TG 18:1_20:2_20:4

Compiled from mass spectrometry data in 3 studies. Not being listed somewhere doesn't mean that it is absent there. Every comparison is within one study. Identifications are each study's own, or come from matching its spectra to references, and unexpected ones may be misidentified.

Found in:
dedifferentiated liposarcoma cells (Homo sapiens): 1 study
brain (Mus musculus): 1 study

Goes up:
mFOLFIRINOX for 24 h vs vehicle, in human MiaPaCa-2 pancreatic cancer cells: 4.3x (n=3)